Danio rerio ccnk, Cyclin-K

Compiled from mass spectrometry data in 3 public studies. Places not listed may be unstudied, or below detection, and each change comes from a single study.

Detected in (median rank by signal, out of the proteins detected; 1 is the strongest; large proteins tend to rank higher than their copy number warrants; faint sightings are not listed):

- PAC2 cells: no. 3500 of 6400 (1 study)
- larval trunk: no. 3900 of 5700 (1 study)
- embryo: no. 5200 of 7700 (1 study)